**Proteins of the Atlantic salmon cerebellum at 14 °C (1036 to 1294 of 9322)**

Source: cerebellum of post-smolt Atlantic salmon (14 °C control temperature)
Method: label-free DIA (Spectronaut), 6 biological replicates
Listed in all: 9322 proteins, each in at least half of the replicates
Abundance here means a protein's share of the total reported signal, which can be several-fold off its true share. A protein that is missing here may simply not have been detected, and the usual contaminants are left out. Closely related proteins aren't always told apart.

| rank | symbol | description | abundance (%) |
| --- | --- | --- | --- |
| 1036 | LOC106579955 | Uncharacterized protein isoform X1 | 0.011 |
| 1037 | MTCH2 | Mitochondrial carrier homolog 2 | 0.011 |
| 1038 | LOC106582488 | ES1 protein homolog, mitochondrial-like | 0.011 |
| 1039 | LOC106575321 | Hemopexin | 0.011 |
| 1040 | LOC106588635 | AT-rich interactive domain-containing protein 1A-like isoform X1 | 0.011 |
| 1041 | LOC106566707 | Poly(RC)-binding protein 2-like isoform X1 | 0.011 |
| 1042 | LOC106591200 | Cullin-associated NEDD8-dissociated protein 1 | 0.011 |
| 1043 | NDUC2 | NADH dehydrogenase [ubiquinone] 1 subunit C2 | 0.011 |
| 1044 | LOC106580435 | Septin-2 | 0.011 |
| 1045 | LOC106572565 | Synaptotagmin-6-like | 0.011 |
| 1046 | LOC106606853 | calcium/calmodulin-dependent protein kinase | 0.011 |
| 1047 | LOC106577644 | Mitochondrial fission 1 protein | 0.011 |
| 1048 | LOC106611334 | enoyl-CoA hydratase | 0.011 |
| 1049 | GNPI | Glucosamine-6-phosphate isomerase | 0.011 |
| 1050 | LOC106575510 | Calcium-binding protein 39-like | 0.011 |
| 1051 | NDRG3 | NDRG3 | 0.011 |
| 1052 | ABHDA | Abhydrolase domain-containing protein 10, mitochondrial | 0.011 |
| 1053 | LOC106578447 | NADH dehydrogenase [ubiquinone] 1 beta subcomplex subunit 4 | 0.011 |
| 1054 | SKP1 | S-phase kinase-associated protein 1 | 0.011 |
| 1055 | LOC106594657 | Propionyl-CoA carboxylase alpha chain, mitochondrial | 0.011 |
| 1056 | LOC106605942 | Uncharacterized protein | 0.011 |
| 1057 | LOC106612655 | Unconventional myosin-Ic-like isoform X2 | 0.011 |
| 1058 | akap12 | A-kinase anchor protein 12 isoform X1 | 0.011 |
| 1059 | LOC106574254 | Abl interactor 2-like isoform X1 | 0.011 |
| 1060 | LOC106577392 | Ornithine aminotransferase | 0.011 |
| 1061 | LOC106588296 | Cytosolic non-specific dipeptidase-like | 0.011 |
| 1062 | PSD3 | 26S proteasome non-ATPase regulatory subunit 3 | 0.011 |
| 1063 | LOC106594358 | Dihydropyrimidinase-related protein 1-like | 0.011 |
| 1064 | LOC106601579 | Serine/threonine-protein phosphatase | 0.011 |
| 1065 | LOC106586175 | Catalase | 0.011 |
| 1066 | LOC106589841 | ADP-ribosylation factor-like protein 3 | 0.011 |
| 1067 | NDUA2 | NADH dehydrogenase [ubiquinone] 1 alpha subcomplex subunit 2 | 0.011 |
| 1068 | LOC106571941 | Nascent polypeptide-associated complex subunit alpha, muscle-specific form-like isoform X1 | 0.011 |
| 1069 | LOC106587184 | Lysine--tRNA ligase | 0.011 |
| 1070 | LOC106579463 | Acyl-coenzyme A thioesterase 9, mitochondrial-like isoform X1 | 0.011 |
| 1071 | cdc42ep4 | Cdc42 effector protein 4 | 0.011 |
| 1072 | LOC106569204 | Microtubule-associated protein | 0.011 |
| 1073 | EF1A1 | Elongation factor 1-alpha | 0.011 |
| 1074 | LOC106608361 | ATP-dependent RNA helicase | 0.011 |
| 1075 | LOC106611568 | Protocadherin alpha-3-like | 0.011 |
| 1076 | LOC106564818 | GDP-L-fucose synthase | 0.011 |
| 1077 | AMPB | Aminopeptidase B | 0.011 |
| 1078 | LOC106573083 | Neuronal cell adhesion molecule-like isoform X1 | 0.011 |
| 1079 | LOC106577038 | YLP motif-containing protein 1 isoform X1 | 0.011 |
| 1080 | LOC106583923 | U1 small nuclear ribonucleoprotein 70 kDa | 0.011 |
| 1081 | DDX5 | RNA helicase | 0.011 |
| 1082 | LOC106564156 | Peptidyl-prolyl cis-trans isomerase | 0.011 |
| 1083 | LOC106585108 | Phosphatidate cytidylyltransferase | 0.011 |
| 1084 | LOC106567630 | Heterogeneous nuclear ribonucleoprotein L-like isoform X1 | 0.011 |
| 1085 | GSTO1 | Glutathione S-transferase omega | 0.011 |
| 1086 | LOC106585259 | Ankyrin-1-like isoform X2 | 0.011 |
| 1087 | LOC106564925 | Neuronal pentraxin-1-like | 0.011 |
| 1088 | LOC106566440 | peptidylprolyl isomerase | 0.011 |
| 1089 | SCG2 | Secretogranin-2 | 0.011 |
| 1090 | LOC106588218 | Casein kinase II subunit beta | 0.011 |
| 1091 | LOC106572714 | Structural maintenance of chromosomes protein | 0.011 |
| 1092 | ddah1 | dimethylargininase | 0.011 |
| 1093 | LOC106583922 | Protein arginine N-methyltransferase 1-like isoform X1 | 0.011 |
| 1094 | erc1 | ELKS/Rab6-interacting/CAST family member 1 isoform X1 | 0.011 |
| 1095 | srsf9 | Serine/arginine-rich splicing factor 9 | 0.011 |
| 1096 | LOC106573576 | Phosphatidylinositol 4-phosphate 5-kinase type-1 gamma-like isoform X1 | 0.011 |
| 1097 | LOC106560280 | Uncharacterized protein isoform X1 | 0.011 |
| 1098 | fsd1 | Fibronectin type III and SPRY domain-containing protein 1 isoform X1 | 0.011 |
| 1099 | LOC106566864 | Dolichyl-diphosphooligosaccharide--protein glycosyltransferase 48 kDa subunit | 0.011 |
| 1100 | NDUAD | NADH dehydrogenase [ubiquinone] 1 alpha subcomplex subunit 13 | 0.011 |
| 1101 | LOC106612227 | Septin | 0.011 |
| 1102 | HCD2 | 3-hydroxyacyl-CoA dehydrogenase type-2 | 0.011 |
| 1103 | PSMD2 | 26S proteasome non-ATPase regulatory subunit 2 | 0.011 |
| 1104 | LOC106585558 | Serine/threonine-protein phosphatase 2A 55 kDa regulatory subunit B | 0.011 |
| 1105 | LOC106570192 | Tropomyosin alpha-3 chain isoform X4 | 0.011 |
| 1106 | SAR1A | GTP-binding protein SAR1a | 0.011 |
| 1107 | fkbp1b | peptidylprolyl isomerase | 0.011 |
| 1108 | LOC100196865 | Noelin isoform X2 | 0.011 |
| 1109 | LOC106588090 | Rho GDP-dissociation inhibitor 1-like | 0.011 |
| 1110 | LOC106570648 | Serine/arginine-rich splicing factor 4-like | 0.011 |
| 1111 | PSA5 | Proteasome subunit alpha type | 0.011 |
| 1112 | LOC106574311 | Pyridoxal kinase | 0.011 |
| 1113 | LOC106602594 | Clathrin light chain | 0.011 |
| 1114 | LOC106591799 | Microtubule-associated protein RP/EB family member 3-like | 0.011 |
| 1115 | LOC106604570 | Calnexin-like isoform X1 | 0.011 |
| 1116 | syt12 | Synaptotagmin-12 | 0.011 |
| 1117 | MARCS | Myristoylated alanine-rich C-kinase substrate | 0.011 |
| 1118 | LOC106579175 | Potassium voltage-gated channel subfamily C member 1-like isoform X1 | 0.011 |
| 1119 | adar | Double-stranded RNA-specific adenosine deaminase | 0.011 |
| 1120 | THIC | Acetyl-CoA acetyltransferase, cytosolic | 0.011 |
| 1121 | eps8l2 | Epidermal growth factor receptor kinase substrate 8-like protein 2 | 0.01 |
| 1122 | LOC106567594 | RNA-binding protein Nova-1-like isoform X1 | 0.01 |
| 1123 | LOC106604403 | Ubiquitin-conjugating enzyme E2 D2 isoform X2 | 0.01 |
| 1124 | LOC106605787 | Protein quaking-B-like isoform X1 | 0.01 |
| 1125 | GLOD4 | Glyoxalase domain-containing protein 4 | 0.01 |
| 1126 | LOC106600990 | 116 kDa U5 small nuclear ribonucleoprotein component | 0.01 |
| 1127 | LOC106568237 | AP2-associated protein kinase 1-like isoform X1 | 0.01 |
| 1128 | LOC106562977 | Heterogeneous nuclear ribonucleoprotein R | 0.01 |
| 1129 | PSD12 | 26S proteasome non-ATPase regulatory subunit 12 | 0.01 |
| 1130 | LOC106613566 | Nardilysin-like | 0.01 |
| 1131 | spata20 | Spermatogenesis-associated protein 20 | 0.01 |
| 1132 | DHSO | Sorbitol dehydrogenase | 0.01 |
| 1133 | LOC106578385 | Protein disulfide-isomerase A4 | 0.01 |
| 1134 | LOC106568660 | Prohibitin-2-like isoform X1 | 0.01 |
| 1135 | LOC106571859 | Solute carrier family 12 member 5-like isoform X1 | 0.01 |
| 1136 | LOC106570375 | Serine/arginine-rich splicing factor 10-like isoform X1 | 0.01 |
| 1137 | LOC106584475 | DCC-interacting protein 13-beta-like | 0.01 |
| 1138 | brp44 | Mitochondrial pyruvate carrier | 0.01 |
| 1139 | LOC106565107 | Prosaposin receptor GPR37L1-like isoform X1 | 0.01 |
| 1140 | LOC106590254 | Programmed cell death protein 6-like isoform X1 | 0.01 |
| 1141 | LOC106600842 | Chromobox protein homolog 1-like | 0.01 |
| 1142 | LOC106562489 | Unconventional myosin-Va-like | 0.01 |
| 1143 | LOC106568327 | Heterogeneous nuclear ribonucleoprotein D0-like isoform X1 | 0.01 |
| 1144 | QCR7 | Cytochrome b-c1 complex subunit 7 | 0.01 |
| 1145 | UBC9B | SUMO-conjugating enzyme UBC9-B | 0.01 |
| 1146 | LOC106600918 | Pre-B-cell leukemia transcription factor 1-like isoform X1 | 0.01 |
| 1147 | LOC106585548 | U5 small nuclear ribonucleoprotein 200 kDa helicase | 0.01 |
| 1148 | pdcd5 | Programmed cell death protein 5 isoform X1 | 0.01 |
| 1149 | TYB12 | Thymosin beta | 0.01 |
| 1150 | LOC106569171 | Cadherin-2-like | 0.01 |
| 1151 | TBCB | Tubulin-folding cofactor B | 0.01 |
| 1152 | PP1G | Serine/threonine-protein phosphatase | 0.01 |
| 1153 | pmm2 | Phosphomannomutase | 0.01 |
| 1154 | LOC106575368 | Transformer-2 protein homolog beta-like | 0.01 |
| 1155 | VATE1 | V-type proton ATPase subunit E 1-like | 0.01 |
| 1156 | LOC106568278 | Phosphatidylinositol transfer protein beta isoform-like isoform X1 | 0.01 |
| 1157 | ppm1b | Protein phosphatase 1B isoform X1 | 0.01 |
| 1158 | MIF | Macrophage migration inhibitory factor | 0.01 |
| 1159 | LOC106576970 | Elongation factor 1-alpha | 0.01 |
| 1160 | HIBCH | 3-hydroxyisobutyryl-CoA hydrolase | 0.01 |
| 1161 | tpm1 | Tropomyosin alpha-1 chain isoform X1 | 0.01 |
| 1162 | LOC106594233 | Kinectin-like isoform X1 | 0.01 |
| 1163 | LOC106589173 | 40S ribosomal protein S15a | 0.01 |
| 1164 | LOC106591149 | Cullin-associated NEDD8-dissociated protein 1-like | 0.01 |
| 1165 | LOC106570688 | Histone deacetylase | 0.01 |
| 1166 | NDUA5 | NADH dehydrogenase [ubiquinone] 1 alpha subcomplex subunit 5 | 0.01 |
| 1167 | LOC106603641 | Microtubule-associated protein RP/EB family member 3-like isoform X1 | 0.01 |
| 1168 | LOC106563647 | Transcriptional activator protein Pur-alpha-like | 0.01 |
| 1169 | rtcb | RNA-splicing ligase RtcB homolog | 0.01 |
| 1170 | ATPA | ATP synthase subunit alpha | 0.01 |
| 1171 | pacsin1 | Protein kinase C and casein kinase substrate in neurons protein 1 isoform X1 | 0.01 |
| 1172 | LOC106605865 | [tau protein] kinase | 0.01 |
| 1173 | MYL6B | Myosin light polypeptide 6B | 0.0099 |
| 1174 | LOC106610655 | Calcipressin-2-like | 0.0099 |
| 1175 | LOC106572157 | WD repeat-containing protein 7-like | 0.0099 |
| 1176 | LOC106570297 | Asparagine synthetase [glutamine-hydrolyzing] | 0.0099 |
| 1177 | LOC106569325 | Ubiquitin carboxyl-terminal hydrolase | 0.0099 |
| 1178 | LOC106589006 | RNA binding protein fox-1 homolog 2-like | 0.0099 |
| 1179 | LOC106578535 | ATP-dependent 6-phosphofructokinase | 0.0099 |
| 1180 | LOC106603640 | Neural cell adhesion molecule 1-like isoform X1 | 0.0099 |
| 1181 | UBC12 | NEDD8-conjugating enzyme Ubc12 | 0.0099 |
| 1182 | LOC106587066 | Src substrate cortactin-like isoform X1 | 0.0099 |
| 1183 | LOC106581539 | Cell adhesion molecule 2-like isoform X1 | 0.0099 |
| 1184 | aqr | Intron-binding protein aquarius | 0.0099 |
| 1185 | LOC106572199 | Thioredoxin-like protein 1 isoform X1 | 0.0098 |
| 1186 | CHM1B | Charged multivesicular body protein 1b | 0.0098 |
| 1187 | LOC106603853 | Heat shock 70 kDa protein 4-like | 0.0098 |
| 1188 | SOD1 | Superoxide dismutase | 0.0098 |
| 1189 | RL23A | 60S ribosomal protein L23a | 0.0098 |
| 1190 | LOC106561640 | Neuronal cell adhesion molecule-like isoform X1 | 0.0098 |
| 1191 | LOC106607459 | Microtubule-associated protein | 0.0098 |
| 1192 | LOC106588465 | Adenylate kinase 2, mitochondrial | 0.0097 |
| 1193 | LOC106583210 | RuvB-like helicase | 0.0097 |
| 1194 | tpd54 | Tumor protein D54 like protein | 0.0097 |
| 1195 | lrpap1 | Alpha-2-macroglobulin receptor-associated protein isoform X1 | 0.0097 |
| 1196 | LOC106566022 | Synaptotagmin | 0.0097 |
| 1197 | nfasc | Neurofascin isoform X1 | 0.0097 |
| 1198 | gad2 | Glutamate decarboxylase 2 | 0.0097 |
| 1199 | atp6v1d | V-type proton ATPase subunit D | 0.0097 |
| 1200 | LOC106584153 | Ubiquitin carboxyl-terminal hydrolase | 0.0096 |
| 1201 | LOC106576081 | Glycylpeptide N-tetradecanoyltransferase | 0.0096 |
| 1202 | GCDH | Glutaryl-CoA dehydrogenase, mitochondrial | 0.0096 |
| 1203 | LOC106605468 | Tropomyosin alpha-3 chain-like isoform X2 | 0.0096 |
| 1204 | LOC106589883 | Vinculin | 0.0096 |
| 1205 | plcxd3 | PI-PLC X domain-containing protein 3 | 0.0096 |
| 1206 | PHT4 | 4,5-dihydroxyphthalate dehydrogenase | 0.0096 |
| 1207 | iars2 | isoleucine--tRNA ligase | 0.0096 |
| 1208 | LOC106589992 | Peptidyl-prolyl cis-trans isomerase | 0.0096 |
| 1209 | qki | Protein quaking isoform X1 | 0.0096 |
| 1210 | sfxn1 | Sidoreflexin | 0.0096 |
| 1211 | LOC106588426 | Cell division control protein 42 homolog | 0.0095 |
| 1212 | actn4 | Alpha-actinin-4 isoform X6 | 0.0095 |
| 1213 | LOC106573416 | selenide, water dikinase | 0.0095 |
| 1214 | UFD1 | Ubiquitin fusion degradation protein 1 homolog | 0.0095 |
| 1215 | LOC106600599 | Kinesin-like protein | 0.0095 |
| 1216 | LOC106561826 | Synaptotagmin-7-like | 0.0095 |
| 1217 | IF2G | protein-synthesizing GTPase | 0.0095 |
| 1218 | LOC106602319 | Leucine-rich repeat-containing protein 57-like | 0.0095 |
| 1219 | rps16 | 40S ribosomal protein S16 | 0.0095 |
| 1220 | LOC106611562 | NADH dehydrogenase [ubiquinone] 1 alpha subcomplex subunit 1 | 0.0095 |
| 1221 | HNMT | Histamine N-methyltransferase | 0.0095 |
| 1222 | LOC106571138 | Protein phosphatase 1 regulatory subunit 14B-like | 0.0095 |
| 1223 | LOC106577147 | Coiled-coil domain-containing protein 6-like | 0.0095 |
| 1224 | LOC106570204 | Hepatoma-derived growth factor-like | 0.0095 |
| 1225 | snd1 | Staphylococcal nuclease domain-containing protein | 0.0094 |
| 1226 | LOC106604892 | ADP-ribosylation factor-like protein 3 | 0.0094 |
| 1227 | cars | cysteine--tRNA ligase | 0.0094 |
| 1228 | LOC106586125 | Double-stranded RNA-specific editase 1-like isoform X1 | 0.0094 |
| 1229 | LOC106581048 | Septin-5-like isoform X1 | 0.0094 |
| 1230 | NDUS7 | NADH dehydrogenase [ubiquinone] iron-sulfur protein 7, mitochondrial | 0.0094 |
| 1231 | LOC106587278 | Skin secretory protein xP2-like | 0.0094 |
| 1232 | LOC106581034 | Protein unc-119 homolog A-like | 0.0093 |
| 1233 | LOC106608576 | Ankyrin-2-like isoform X1 | 0.0093 |
| 1234 | LOC106605687 | Apolipoprotein A-II | 0.0093 |
| 1235 | LOC106577561 | Cell adhesion molecule 4-like isoform X1 | 0.0093 |
| 1236 | LOC106567950 | Microtubule-associated protein 6 homolog isoform X1 | 0.0093 |
| 1237 | LOC106585917 | Ras-related protein ORAB-1-like | 0.0093 |
| 1238 | VATF | V-type proton ATPase subunit F | 0.0093 |
| 1239 | cp | Ceruloplasmin | 0.0093 |
| 1240 | LOC106574241 | Desmin-like | 0.0093 |
| 1241 | LOC106564302 | Transportin-2-like | 0.0093 |
| 1242 | LOC106585069 | Prisilkin-39-like | 0.0093 |
| 1243 | GRP78 | 78 kDa glucose-regulated protein | 0.0093 |
| 1244 | tsn | Translin | 0.0093 |
| 1245 | LOC106603050 | Transgelin-3-like | 0.0092 |
| 1246 | LAP2B | Lamina-associated polypeptide 2, isoforms beta/gamma | 0.0092 |
| 1247 | LOC106570282 | Ubiquitin-conjugating enzyme E2 E2-like | 0.0092 |
| 1248 | LOC106599272 | Microtubule-associated protein | 0.0092 |
| 1249 | RAC1 | Ras-related C3 botulinum toxin substrate 1 | 0.0092 |
| 1250 | LOC106572187 | Tyrosine-protein phosphatase non-receptor type | 0.0092 |
| 1251 | LOC106600493 | Cell adhesion molecule 3-like isoform X1 | 0.0092 |
| 1252 | LOC106570710 | Hippocalcin-like protein 1 | 0.0092 |
| 1253 | LOC106562762 | GTPase-activating Rap/Ran-GAP domain-like protein 3 isoform X1 | 0.0092 |
| 1254 | LOC106611283 | Cysteine-rich protein 2-like | 0.0092 |
| 1255 | LOC106607642 | creatine kinase | 0.0091 |
| 1256 | LOC106563328 | Ankyrin-1-like isoform X1 | 0.0091 |
| 1257 | acad9 | Acyl-CoA dehydrogenase family member 9, mitochondrial | 0.0091 |
| 1258 | LOC106577324 | Actin-related protein 2-A-like isoform X1 | 0.0091 |
| 1259 | LOC106586693 | Tetraspanin | 0.0091 |
| 1260 | ruvbl2 | RuvB-like helicase | 0.0091 |
| 1261 | LOC106584976 | RNA-binding protein EWS-like isoform X1 | 0.0091 |
| 1262 | IMDH1 | Inosine-5'-monophosphate dehydrogenase | 0.0091 |
| 1263 | LOC106576826 | Nucleolysin TIAR-like isoform X1 | 0.0091 |
| 1264 | LOC106569969 | Flotillin | 0.0091 |
| 1265 | IF5 | Eukaryotic translation initiation factor 5 | 0.009 |
| 1266 | LOC106561854 | 60S ribosomal protein L4-B isoform X1 | 0.009 |
| 1267 | LOC106572968 | Ubiquitin-like modifier-activating enzyme 1 | 0.009 |
| 1268 | acadvl | Very long-chain specific acyl-CoA dehydrogenase, mitochondrial isoform X1 | 0.009 |
| 1269 | LOC106582961 | Multifunctional fusion protein | 0.009 |
| 1270 | LOC106578231 | High mobility group protein B2-like | 0.009 |
| 1271 | ITM2A | Integral membrane protein 2 | 0.009 |
| 1272 | tprg1l | Tumor protein p63-regulated gene 1-like protein | 0.009 |
| 1273 | LOC106567830 | Tubulin polymerization-promoting protein family member 3-like | 0.0089 |
| 1274 | LOC106568716 | Microtubule-associated protein 1B-like | 0.0089 |
| 1275 | PPM1G | Phosphatase 1G | 0.0089 |
| 1276 | LOC106586372 | Splicing factor 3B subunit 1 isoform X1 | 0.0089 |
| 1277 | LOC106589825 | hexokinase | 0.0089 |
| 1278 | LOC106580328 | RNA-binding protein EWS-like isoform X1 | 0.0089 |
| 1279 | tbc1d24 | TBC1 domain family member 24 | 0.0089 |
| 1280 | LOC106561786 | Guanine nucleotide-binding protein subunit beta-5 | 0.0089 |
| 1281 | LOC106567210 | Proteasomal ubiquitin receptor ADRM1-like | 0.0089 |
| 1282 | LOC106587580 | Alpha-ketoglutarate-dependent dioxygenase FTO-like | 0.0089 |
| 1283 | LOC106613685 | Calreticulin | 0.0089 |
| 1284 | LOC106613018 | Vacuolar protein sorting-associated protein 26B-like | 0.0089 |
| 1285 | LOC106577065 | Regulator of G-protein signaling 7-like isoform X1 | 0.0089 |
| 1286 | PSD8 | 26S proteasome non-ATPase regulatory subunit 8 | 0.0089 |
| 1287 | LOC106585996 | threonine--tRNA ligase | 0.0088 |
| 1288 | NDRG1 | NDRG1 | 0.0088 |
| 1289 | ubim | Ubiquitin-like protein FUBI isoform X1 | 0.0088 |
| 1290 | LOC106603118 | Spectrin beta chain | 0.0088 |
| 1291 | LOC106568872 | Carbonic anhydrase-related protein-like isoform X1 | 0.0088 |
| 1292 | LOC106589429 | calcium/calmodulin-dependent protein kinase | 0.0088 |
| 1293 | LOC106572979 | 60S acidic ribosomal protein P2 | 0.0088 |
| 1294 | LOC106606702 | Cytoplasmic phosphatidylinositol transfer protein 1-like | 0.0088 |